# uvrB, UvrABC system protein B, Bacteroides thetaiotaomicron [Q8AA95]

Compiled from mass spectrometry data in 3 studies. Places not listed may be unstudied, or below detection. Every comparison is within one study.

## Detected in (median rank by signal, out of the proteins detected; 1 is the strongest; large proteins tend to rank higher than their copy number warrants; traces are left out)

• cultured cells (Bacteroides thetaiotaomicron with Agathobacter rectalis) | no. 560 of 2000 (1 study)
• cultured cells | no. 890 of 2000 (3 studies, 500 to 1000)

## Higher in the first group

• BT1221 (G6PDH) deletion vs wild type, in whole cells of Bacteroides thetaiotaomicron VPI-5482: 1.6x (n=6)